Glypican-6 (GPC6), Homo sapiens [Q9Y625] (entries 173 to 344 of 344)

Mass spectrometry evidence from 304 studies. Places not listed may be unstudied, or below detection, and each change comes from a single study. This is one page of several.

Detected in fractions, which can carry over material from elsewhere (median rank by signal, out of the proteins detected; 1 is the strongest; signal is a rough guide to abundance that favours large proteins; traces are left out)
- NGP cells, plasma membrane [#590 of 5500 (1 study)]
- iPSC-derived astrocytes, extracellular vesicles (Homo sapiens with JC polyomavirus) [#480 of 3600 (1 study)]
- ASC52telo cells, extracellular vesicles [#550 of 3700 (1 study)]
- HIPEC cells, extracellular vesicles [#430 of 2200 (1 study)]
- SK-N-BE(2)-C cells, plasma membrane [#640 of 4900 (1 study)]
- cerebral organoids, extracellular vesicles [#330 of 1300 (1 study)]
- NBL-S cells, plasma membrane [#680 of 4800 (1 study)]
- MM.1S cells, cell surface [#530 of 2900 (1 study)]
- HEK293T cells, extracellular vesicles [#480 of 2100 (3 studies, 360 to 490)]
- NB-EBC1 cells, plasma membrane [#730 of 5000 (1 study)]
- iPSC-derived cardiomyocytes, culture medium [#420 of 1500 (1 study)]
- mesenchymal stromal cells, extracellular vesicles [#510 of 2200 (1 study)]
- neuroblastoma xenograft, plasma membrane [#880 of 4300 (1 study)]
- HIPEC cells, extracellular vesicles (Homo sapiens with Human betaherpesvirus 5) [#680 of 2300 (1 study)]
- IMR-5 cells, plasma membrane [#960 of 4500 (1 study)]
- ARH-77 cells, cell surface [#720 of 2500 (1 study)]
- engineered vascular tissue, soluble extract [#1300 of 8100 (1 study)]
- vascular smooth muscle cells, extracellular vesicles [#920 of 3900 (1 study)]
- virions (Zaire ebolavirus with Homo sapiens) [#870 of 3300 (1 study)]
- iPSC-derived motor neurons, synaptosomes [#960 of 3300 (1 study)]
- Kelly cells, plasma membrane [#970 of 3400 (1 study)]
- rhabdomyosarcoma cells, membranes [#990 of 3300 (1 study)]
- glioblastoma cells, mitochondria-associated membranes [#1700 of 7500 (1 study)]
- A549 cells, early endosomes (Homo sapiens with Influenza A virus) [#1800 of 7400 (1 study)]
- IMR-90 cells, insoluble fraction [#2100 of 7300 (1 study)]
- A549 cells, late endosomes (Homo sapiens with Influenza A virus) [#2100 of 7200 (1 study)]

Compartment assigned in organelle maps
- plasma membrane [HEK293 cells, iNeurons]
- endoplasmic reticulum, including peroxisome (UniProt gives cell membrane and secreted) [U251 cells]

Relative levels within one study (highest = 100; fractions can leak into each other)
- biliary tract cancer cell lines 100, bone cancer cell lines 34, central nervous system cancer cell lines 30, liver cancer cell lines 18, down to stomach cancer cell lines 2
- BT-549 cells 100, HCC1569 cells 48, HCC1187 cells 18, MCF7 cells 15, down to HCC1937 cells 8
- T47D cells 100, MDA-MB-157 cells 53, SUM149PT cells 38, MCF7 cells 28, down to HCC1143 cells 18
- BT-549 cells 100, HCC1599 cells 32, HCC1937 cells 32, MDA-MB-231 cells 29, down to MDA-MB-468 cells 24
- embryoid bodies 100, embryonic stem cells 33, foreskin fibroblasts 29
- COG-LL-402h cells 100, KARPAS-45 cells 35, COG-LL-317 cells 28, 380 cells 24, down to REH cells 5
- COR-L24 cells 100, TT cells 18, KYSE-270 cells 12, SU.86.86 cells 10
- white adipose tissue 100, adipocytes 57, stromal vascular fraction 25
- U2OS cells 100, RPE1 cells 29, HEK293T cells 20, HCT116 cells 2
- HepG2 cells 100, Hep3B cells 88, PLC/PRF/5 cells 82, Huh7 cells 77, down to PH5CH hepatocytes 8
- HepG2 cells 100, Hep3B cells 88, PLC/PRF/5 cells 81, Huh7 cells 77, down to PH5CH cells 8
- NCI-H1975 cells culture medium 100, NCI-H23 cells culture medium 10
- GIN31 cells membranes 100, GIN28 cells membranes 33, GIN8 cells membranes 20, astrocytes membranes 20
- fractions of HEK293T cells: REEP5-positive ER membrane vesicles 100, microsomes 12, whole 4
- fractions of HEK293T cells: SEC61b-positive ER membrane vesicles 100, microsomes 41, whole 27
- fractions of MDA-MB-231 cells: large extracellular vesicles 100, small extracellular vesicles 42, motile vesicles 7, blebbisomes 6

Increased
- adipogenic differentiation (14 days) vs undifferentiated — human bone marrow-derived mesenchymal stromal cells expanded in culture — 2.5× (n=5)
- BT-549 triple-negative breast cancer cells vs non-tumorigenic MCF-10A cells — human BT-549 breast cancer cells vs human MCF-10A breast epithelial cells — 4.3× (n=9)
- 3D culture vs 2D culture — human C3A hepatocellular carcinoma cells — 12× (n=3)
- doxycycline-induced EWSR1-ERG knockdown vs untreated — human CHLA-25 Ewing sarcoma cells with doxycycline-inducible EWSR1-ERG shRNA — 1.6× (n=3)
- cortical organoids (IDMA medium) vs undifferentiated iPSCs — 10-week cortical organoids differentiated from human induced pluripotent stem cells vs human induced pluripotent stem cells (UCLiOO017-A-1 line) — quantified only in IDMA organoid (n=3)
- LIN28B siRNA vs non-targeting control siRNA — human Daoy medulloblastoma cells — 2× (n=3)
- embryoid bodies vs iPSCs — embryoid bodies differentiated from human hi12 iPSCs vs human hi12 induced pluripotent stem cells — 1.8× (n=3)
- embryoid body differentiation vs undifferentiated stem cells — embryoid bodies differentiated from human H9 embryonic stem cells vs human H9 embryonic stem cells — 3× (n=3)
- doxycycline-induced EWSR1-FLI1 knockdown vs untreated — human EW-22 Ewing sarcoma cells with doxycycline-inducible EWSR1-FLI1 shRNA — 2.3× (n=3)
- TGFB1 (10 ng/mL, 48 h) vs untreated — human HCCLM3 hepatocellular carcinoma cells — 6.6× (n=3)
- non-peripartum cardiomyopathy vs healthy donors — left ventricular myocardium of adult women — 2.8× (n=4)
- AOX expression in COX6B1 knockout vs COX6B1 knockout — human HEK293 cells — 1.8× (n=3)
- chronic heat stress 39 °C for 1 day vs 37 °C, wild type — human HEK293T cells — 1.6× (n=3)
- chronic heat stress 39 °C for 4 days vs 37 °C, wild type — human HEK293T cells — 1.9× (n=3)
- TSPAN2 overexpression vs CD63 overexpression — extracellular vesicles from human HEK-293T cells — 1.5× (n=3)
- cPDS vs untreated — human HEK293T cells — 1.9× (n=5)
- LYN knockout vs wild type — secreted proteins in serum-free conditioned medium of human HS-5 bone marrow stromal cells — quantified only in LYN KO (n=3)
- replicative senescent vs proliferative — NP-40-insoluble fraction of human IMR90 lung fibroblasts — 1.7× (n=4)
- replicative senescent vs proliferative, both ATP-supplemented — NP-40-insoluble fraction of human IMR90 lung fibroblasts — 1.7× (n=4)
- replicative senescent vs proliferative — NP-40-soluble fraction of human IMR90 lung fibroblasts — 1.7× (n=4)
- replicative senescent vs proliferative — total lysate of human IMR90 lung fibroblasts — 1.7× (n=4)
- induced hepatocytes vs iPSCs, both control — induced hepatocytes differentiated from human iPSCs in culture vs human induced pluripotent stem cells — quantified only in iHep control (n=5)
- Ngn2-induced neurons (18 days) vs hiPSCs — human hiPSC-derived Ngn2-induced neurons vs human hiPSCs — 14× (n=2)
- day 6 vs day 0 of neuronal differentiation — H9 human embryonic stem cells differentiating into induced neurons by NGN2 induction — 1.3× (n=2)
- day 8 vs day 0 of neuronal differentiation — H9 human embryonic stem cells differentiating into induced neurons by NGN2 induction — 2.1× (n=2)
- day 10 vs day 0 of neuronal differentiation — H9 human embryonic stem cells differentiating into induced neurons by NGN2 induction — 3× (n=2)
- day 12 vs day 0 of neuronal differentiation — H9 human embryonic stem cells differentiating into induced neurons by NGN2 induction — 3.5× (n=2)
- day 60 vs day 5 of maturation, cTnC D65A mutant — human iPSC-derived cardiomyocytes — 5.4× (n=3)
- day 7 of neuronal differentiation vs undifferentiated iPSCs — human KOLF2.1J iPSCs differentiated into neurons in culture — 2.5× (n=5)
- day 10 of neuronal differentiation vs undifferentiated iPSCs — human KOLF2.1J iPSCs differentiated into neurons in culture — 2.6× (n=5)
- day 14 of neuronal differentiation vs undifferentiated iPSCs — human KOLF2.1J iPSCs differentiated into neurons in culture — 3.3× (n=5)
- day 21 of neuronal differentiation vs undifferentiated iPSCs — human KOLF2.1J iPSCs differentiated into neurons in culture — 2.8× (n=5)
- day 5 vs day 3 of doxycycline-induced NGN3 differentiation — human NGN3-inducible iPSC-derived neurons (NGN3m line) differentiated in culture — 5.4× (n=3)
- day 4 of differentiation vs day 0 iPSCs — human Ff-I01 iPSCs differentiated into hepatocyte-like cells in 2D culture — 2× (n=2)
- day 7 of differentiation vs day 0 iPSCs — human Ff-I01 iPSCs differentiated into hepatocyte-like cells in 2D culture — 4.5× (n=3)
- day 9 of differentiation vs day 0 iPSCs — human Ff-I01 iPSCs differentiated into hepatocyte-like cells in 2D culture — 4.4× (n=3)
- day 11 of differentiation vs day 0 iPSCs — human Ff-I01 iPSCs differentiated into hepatocyte-like cells in 2D culture — 4.8× (n=3); this study has 2 more such comparisons
- 50 µM forskolin (24 h) vs ethanol solvent control — human KGN granulosa tumor cells — 1.7× (n=3)
- hypoxia (1% O2, 48 h) then 5-day normoxic recovery vs normoxia at day 25 — iPSC-derived kidney organoids at day 25 of differentiation — 2.8× (n=4)
- differentiation day 3 (72 h) vs proliferating myoblasts (day -1) — immortalized human KM155C25 skeletal muscle satellite cells — 1.5× (n=3)
- differentiation day 4 (96 h) vs proliferating myoblasts (day -1) — immortalized human KM155C25 skeletal muscle satellite cells — 1.4× (n=3)
- lymphocyte-rich hepatocellular carcinoma vs adjacent normal tissue — formalin-fixed paraffin-embedded liver tissue from patients with hepatocellular carcinoma — 2.5× (n=13)
- day 15 of differentiation vs day 0, wild type — human LUHMES cells differentiated towards neurons in culture — 4× (n=3)
- CL1-5 cell line vs CL1-0 cell line — membrane proteins from human lung adenocarcinoma cell lines — quantified only in CL1-5 (n=3)
- day 2 vs day 0 of adipogenic induction, no inhibitor — human mesenchymal stem cells during induced adipogenic differentiation — 2.9× (n=3)
- day 3 vs day 0 of neuronal induction, 2D culture — human ReNcell neural stem cells differentiated into neurons — 1.7× (n=2)
- day 8 vs day 0 of neuronal induction, 2D culture — human ReNcell neural stem cells differentiated into neurons — 2.3× (n=2)
- day 18 vs day 0 of neuronal induction, 2D culture — human ReNcell neural stem cells differentiated into neurons — 2.2× (n=2)
- day 3 vs day 0 of neuronal induction, 3D culture — human ReNcell neural stem cells differentiated into neurons — 1.8× (n=2); this study has 2 more such comparisons
- heterozygous USP7 knockout vs wild type, undifferentiated — human SH-SY5Y neuroblastoma cells — 2.1× (n=3)
- retinoic acid in 10% FBS for 6 days vs undifferentiated — human SH-SY5Y neuroblastoma cells — 1.9× (n=3)
- differentiation for 10 days vs undifferentiated, wild type — human SH-SY5Y neuroblastoma cells — 6.8× (n=3)
- 4 days vs 0 min of differentiation — human pluripotent stem cells differentiating into cerebral organoids — 2.3× (n=4)
- 8 days vs 0 min of differentiation — human pluripotent stem cells differentiating into cerebral organoids — 3× (n=4)
- Nutlin-3a (24 h) vs DMSO, in parental cells — human U2OS osteosarcoma cells — 1.9× (n=10)
- Nutlin-3a (24 h) vs DMSO, in RFX7 knock-out cells — human U2OS osteosarcoma cells — 2.3× (n=10)
- CPSF6 knockdown vs non-silencing control, both at 39 °C — human U-2 OS osteosarcoma cells — 1.8× (n=4)
- olaparib vs DMSO, both ARH3 knockout with 90 min H2O2 — chromatin fraction of human U2OS ARH3 knockout cells — 1.5× (n=4)
- CKD stage 5 vs healthy controls — urine of adult people — 4.8× (n=6)

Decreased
- CR-1-31-B (10 nM, 36 h) vs DMSO — BRAF-inhibitor-resistant human A375R melanoma cells selected with PLX4032 — 2.3× (n=4)
- adrenocortical tumour vs normal adrenal tissue — adrenal gland tissue from children — 2.1× (n=32)
- rosiglitazone vs solvent control — adipocytes differentiated in culture from stromal vascular fraction cells of human subcutaneous adipose tissue — 2.3× (n=7)
- 5 µM FRB44 vs untreated — patient-derived GNS166 glioma stem cells cultured as adherent neural stem cell cultures — 1.7× (n=4)
- 5 µM FRB56 vs untreated — patient-derived GNS166 glioma stem cells cultured as adherent neural stem cell cultures — 2.5× (n=4)
- MLN4924 vs DMSO in cysteine-free medium — human HEK293T cells — 1.9× (n=4)
- HCMV infection (72 h) vs mock, in wild-type cells — human HFF-1 foreskin fibroblasts — quantified only in WT mock 72h (n=4)
- vaccinia virus 8 h vs 18 h mock — human HFFF-TERT fibroblasts — 1.5× (n=3)
- vaccinia virus 12 h vs 18 h mock — human HFFF-TERT fibroblasts — 1.6× (n=3)
- vaccinia virus 18 h vs 18 h mock — human HFFF-TERT fibroblasts — 1.8× (n=3)
- MERS-CoV infection (24 h) vs mock — human Huh7 hepatoma cells — 1.4× (n=3)
- 8 uM Bortezomib (4 h) vs untreated, senescent cells — human IMR90 lung fibroblasts — 1.7× (n=4)
- day 2 vs day 0 of neuronal differentiation — H9 human embryonic stem cells differentiating into induced neurons by NGN2 induction — 1.8× (n=2)
- day 4 vs day 0 of neuronal differentiation — H9 human embryonic stem cells differentiating into induced neurons by NGN2 induction — 1.4× (n=2)
- day 7 of neuronal induction vs undifferentiated iPSCs — human iPSC-derived cells carrying doxycycline-inducible NGN2, cultured feeder-free — 2.5× (n=3)
- iPSC 201B7 vs parental dermal fibroblasts — human induced pluripotent stem cells 201B7 vs human dermal fibroblasts HDF1388 in culture — 2.5× (n=3)
- aneurysm tissue without thrombus vs control aorta — infrarenal abdominal aorta tissue from human adults — 10× (n=5)
- day 17 of differentiation vs day 0 — human induced pluripotent stem cells differentiated into keratinocytes in culture — 1.9× (n=5)
- STARD7 shRNA knockdown vs control shRNA — human MCF7 breast cancer cells — 1.9× (n=3)
- long-term estrogen-deprived (LTED) vs parental, both serum-starved and unstimulated — human MCF7 breast cancer cells — 3.4× (n=3)
- tamoxifen-resistant (TAMR) vs parental, both serum-starved and unstimulated — human MCF7 breast cancer cells — 4.5× (n=3)
- long-term estrogen-deprived (LTED) cells in their own estrogen-free medium vs parental cells in normal medium — human MCF7 breast cancer cells — 2× (n=3)
- tamoxifen-resistant (TAMR) cells with 4-hydroxytamoxifen vs parental cells in normal medium — human MCF7 breast cancer cells — quantified only in parental (n=3)
- long-term estrogen deprivation vs parental regular medium — human MCF7 breast cancer cells — 5× (n=3)
- IGF1 supplementation vs none, day 5 of differentiation — primary human myotubes differentiated in culture from skeletal muscle myoblasts in serum-free medium — 1.7× (n=4)
- IGF1 supplementation vs none, day 10 of differentiation — primary human myotubes differentiated in culture from skeletal muscle myoblasts in serum-free medium — 1.7× (n=4)
- day 10 vs day 1 of differentiation, with IGF1 — primary human myotubes differentiated in culture from skeletal muscle myoblasts in serum-free medium — 2× (n=4)
- day 59 duct-like organoids vs day 13 pancreatic progenitors — pancreatic cells differentiated in vitro from human embryonic stem cell line HUES8 — 2.8× (n=3)
- crenolanib vs PDGFB — conditioned medium of human pancreatic stellate cells — 1.6× (n=3)
- diclofenac (6 h) vs untreated — primary human hepatocytes in culture — 1.6× (n=3)
- 12 h after enzymatic dissociation vs undissociated monolayer — human induced pluripotent stem cell-derived retinal pigment epithelium monolayers — 2.2× (n=3)
- rosiglitazone vs DMSO (4 days) — in vitro differentiated human SGBS adipocytes — 1.6× (n=4)
- 10 µM TBBPA vs DMSO (4 days) — in vitro differentiated human SGBS adipocytes — 1.7× (n=4)
- 10 µM TBBPS vs DMSO (4 days) — in vitro differentiated human SGBS adipocytes — 1.6× (n=4)
- 10 µM TCBPA vs DMSO (4 days) — in vitro differentiated human SGBS adipocytes — 1.5× (n=4); this study has 5 more such comparisons
- differentiated vs undifferentiated, wild type — human SH-SY5Y neuroblastoma cells — 2.6× (n=3)
- FT671 vs DMSO, undifferentiated — human SH-SY5Y neuroblastoma cells — 1.5× (n=3)
- retinoic acid then retinoic acid plus TPA in 3% FBS for 6 days vs undifferentiated — human SH-SY5Y neuroblastoma cells — 1.7× (n=3)
- MPP8 knockout vs non-targeting control — human SK-N-BE2 neuroblastoma cells expressing Cas9 — 1.7× (n=3)
- day 90 vs day 60 — intact dorsal forebrain-enriched telencephalic organoids grown from human H9 embryonic stem cells — 1.3× (n=3)
- 32 °C vs 37 °C in non-silencing control cells — human U-2 OS osteosarcoma cells — 1.9× (n=4)
- 32 °C vs 37 °C in CPSF6 knockdown cells — human U-2 OS osteosarcoma cells — 2.3× (n=4)
- 1 nM R1881 for 28 h vs DMSO — human VCaP prostate cancer cells after 2 days in hormone-deprived medium — 2.6× (n=3)
- etoposide-resistant WERI-ETOR vs parental WERI-RB1 — human WERI-RB1 retinoblastoma cells — 6.1× (n=5)

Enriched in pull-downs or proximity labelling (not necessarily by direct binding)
- HA-SARS-CoV ORF9b pull-down vs control pull-down — anti-HA pull-downs from human A549 cells expressing HA-tagged viral proteins — 4.5× (n=4)
- p62 pull-down vs IgG control, untreated cells — anti-p62 immunoprecipitates from human A549 cells vs IgG control immunoprecipitates from human A549 cells — quantified only in p62 IP untreated (n=4)
- anti-PD-L1 proximity biotinylation pull-down vs IgG1 isotype control — streptavidin pull-downs of surface proximity-biotinylated proteins from human BLM melanoma cells — 3.8× (n=3)
- His-VAPA pull-down vs His-GFP alone — His-tag pull-downs from cultured human cells — quantified only in VAPA bait (n=4)
- furan-biotin BF with NBS oxidation vs DMSO only — avidin pull-downs from cultured human epithelial cells surface-labelled on ice — quantified only in BF + NBS (n=3)
- GlcNAz labeling vs no GlcNAz — GlcNAz click-chemistry pull-downs from human HEK293T cells — 7.2× (n=3)
- GPER1-APEX2 proximity labelling vs APEX2-NES control — streptavidin pull-downs of biotinylated proteins from human HEK293T cells transiently expressing APEX2 fusion proteins — quantified only in GPER1-APEX2 (n=3)
- EMC1-myc (Bpa variants) pull-down vs empty vector control — anti-myc pull-downs from human HEK293T cells — 4.8× (n=4)
- anti-AAK1 IP from wild-type vs AAK1 knockout cells — anti-AAK1 immunoprecipitates from human hTERT RPE1 cells — 4.8× (n=4)
- His-VHHp62 pull-down vs beads without VHHp62 — anti-His magnetic bead pull-downs from lysates of human Huh7 cells — 19× (n=3)
- MFN2 pull-down vs IgG control pull-down, in wild-type cells — anti-MFN2 immunoprecipitations from human MShef11 embryonic stem cells vs anti-IgG control immunoprecipitations from human MShef11 embryonic stem cells — 2.5× (n=3)
- Ac4GalNAz-labelled pull-down vs vehicle (DMSO) pull-down — streptavidin pull-downs of newly synthesized extracellular matrix proteins from human NCI-H358 lung carcinoma cells grown in decellularized rat lung scaffolds — 16× (n=3)

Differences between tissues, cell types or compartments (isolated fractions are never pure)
- primary adipocytes vs stromal vascular fraction — Homo sapiens — 2.3× higher (n=7)
- anion exchange late peak vs protein extract — guanidine-HCl extracts of thoracic aortic aneurysm tissue from patients — 5.3× higher (n=3)
- anion exchange late peak vs early peak — guanidine-HCl extracts of thoracic aortic aneurysm tissue from patients — 4.7× higher (n=3)
- P2 subpopulation vs unfractionated bulk sEVs — Homo sapiens cardiac progenitor cells extracellular vesicles — 1.8× higher (n=4)
- P3 subpopulation vs unfractionated bulk sEVs — Homo sapiens cardiac progenitor cells extracellular vesicles — 3.1× higher (n=4)
- HepG2 cells vs PH5CH hepatocytes — Homo sapiens — 12× higher (n=3)
- MoVes vs small EVs — extracellular vesicles from human MDA-MB-231 breast cancer cells — 6.3× lower (n=3)
- extracellular vesicle fraction vs soluble factor fraction — serum-free conditioned medium of human MRC5 lung fibroblasts — 4.3× higher (n=5)
- nucleus vs whole cell input — human neural stem cells — 1.6× higher (n=4)
- nucleus vs cytosol — human neural stem cells — 1.7× higher (n=4)
- islets vs exocrine tissue, non-pregnant — Homo sapiens — 2.9× higher (n=6)
- stroma vs tumor epithelium — Homo sapiens — 3.4× higher (n=15)
- whole adipose tissue vs stromal vascular fraction — Homo sapiens — 4× higher (n=7)